**RNA-binding protein 42 (rbm-42) in Caenorhabditis elegans**

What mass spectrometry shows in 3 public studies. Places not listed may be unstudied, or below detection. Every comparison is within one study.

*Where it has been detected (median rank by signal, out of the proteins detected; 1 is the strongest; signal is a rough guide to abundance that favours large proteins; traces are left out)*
  young adult; #3200 of 4900 (1 study)
  whole animal; #3800 of 6000 (1 study)

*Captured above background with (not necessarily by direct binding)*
  UV-crosslinked vs non-crosslinked oligo(dT) capture, vhl-1(ok161) mutant, in oligo(dT) pull-downs from young adult vhl-1(ok161) mutant Caenorhabditis elegans worms: quantified only in vhl-1 crosslinked (n=2)